dcuA C4-dicarboxylate transporter DcuA in Escherichia coli

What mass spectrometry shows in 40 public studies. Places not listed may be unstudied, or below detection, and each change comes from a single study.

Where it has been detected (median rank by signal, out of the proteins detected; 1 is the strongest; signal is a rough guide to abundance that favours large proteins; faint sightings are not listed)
- biofilm | #780 of 2100 (2 studies, 530 to 1000)
- cultured cells | #750 of 1900 (31 studies, middle half 560 to 1100)
- cultured cells (Escherichia coli with Escherichia phage hildybeyeler) | #870 of 2400 (1 study)
- cultured cells (Escherichia coli with Piromyces finnis) | #850 of 1600 (1 study)

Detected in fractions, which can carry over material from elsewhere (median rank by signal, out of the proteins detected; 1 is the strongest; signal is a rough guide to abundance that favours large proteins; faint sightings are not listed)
- cultured cells, Tris/SDS-soluble fraction | #61 of 650 (1 study)
- cultured cells, outer membrane | #70 of 400 (1 study)
- cultured cells, inclusion bodies | #160 of 1100 (1 study)
- cultured cells, insoluble fraction | #210 of 1900 (1 study)
- cultured cells, Tris/Triton X-100-soluble fraction | #140 of 820 (1 study)
- cultured cells, membrane vesicles, gradient fraction 10 | #280 of 1100 (1 study)
- cultured cells, membrane vesicles, gradient fraction 3 | #360 of 1600 (1 study)
- cultured cells, membrane vesicles, gradient fraction 4 | #410 of 2000 (1 study)
- cultured cells, protein aggregates | #480 of 2400 (1 study)
- cultured cells, membrane vesicles, gradient fraction 5 | #440 of 2000 (1 study)
- cultured cells, membranes | #380 of 1300 (1 study)
- cultured cells, membrane vesicles, gradient fraction 6 | #520 of 2000 (1 study)

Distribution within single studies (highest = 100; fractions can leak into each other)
- fractions of cultured cells: membrane vesicles, gradient fraction 4 100, membrane vesicles, gradient fraction 3 95, membrane vesicles, gradient fraction 5 82, membrane vesicles, gradient fraction 2 72, down to membrane vesicles 37

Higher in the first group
- Escherichia coli K-12 cells | editing-deficient IleRS vs wild-type IleRS, both with clpB deletion and norvaline added | 1.5-fold (n=4)
- Escherichia coli K-12 MG1655 cells grown in Gutnick minimal medium and nitrogen-starved for 24 h | hfq deletion vs wild type | 2.2-fold (n=3)
- engineered formatotrophic Escherichia coli K4 strains | evolved K4Me1 vs K4e parental strain | 2.5-fold (n=3)
- engineered formatotrophic Escherichia coli K4 strains | evolved K4Me2 vs K4e parental strain | 3-fold (n=3)
- cultured Escherichia coli K-12 MG1655 cells grown in LB broth | lyophilized vs flash-frozen cell pellets before bead-beating | 3.1-fold (n=5)

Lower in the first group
- Escherichia coli MG1655 cells grown in LB | dnaKJ and lon deletion vs wild type | 1.7-fold (n=2)
- uropathogenic Escherichia coli CFT073 cells grown in MOPS glucose minimal medium | fur deletion vs wild type, anaerobic growth | 1.8-fold (n=3)
- uropathogenic Escherichia coli CFT073 cells grown in MOPS glucose minimal medium | aerobic vs anaerobic growth, wild type | 1.9-fold (n=3)
- Escherichia coli K-12 MG1655 cells grown in MOPS glucose minimal medium | fur deletion vs wild type, aerobic growth | 1.8-fold (n=3)
- Escherichia coli K-12 MG1655 cultures | 5x rnpA49 amplification vs rnpA49 parent, both at 40 C | 1.7-fold (n=2)
- Escherichia coli BW25113 cells grown anaerobically in LB with nitrate | 2,2'-dipyridyl (iron chelation) vs no chelator, in tusA deletion | 2.6-fold (n=3)
- Escherichia coli BLR(DE3) cells grown in Luria Bertani broth | stationary phase (22 h) vs exponential phase (3 h) | 4.4-fold (n=5)